DCAF12L1 (DDB1- and CUL4-associated factor 12-like protein 1) in Homo sapiens

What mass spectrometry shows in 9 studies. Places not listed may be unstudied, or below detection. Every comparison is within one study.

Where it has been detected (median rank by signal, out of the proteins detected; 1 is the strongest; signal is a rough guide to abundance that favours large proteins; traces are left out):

  HMC3 cells — rank 3400 of 8100 (2 studies, 2900 to 3800)
  THP-1 cells — rank 3500 of 5900 (3 studies, 2800 to 4600)
  U2OS cells — rank 4100 of 7100 (2 studies, 4000 to 4200)
  SKOV3-IP1 cells — rank 4300 of 6300 (1 study)
  induced pluripotent stem cells — rank 6300 of 9600 (1 study)
  embryoid bodies — rank 6600 of 9500 (1 study)

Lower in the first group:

  embryoid bodies differentiated from human H9 embryonic stem cells vs human H9 embryonic stem cells; embryoid body differentiation vs undifferentiated stem cells: 1.3-fold (n=3)
  embryoid bodies differentiated from human HS980 embryonic stem cells vs human HS980 embryonic stem cells; embryoid body differentiation vs undifferentiated stem cells: 3.2-fold (n=3)
  human HMC3 microglial cells; Torin2 (24 h) vs DMSO: 1.7-fold (n=3)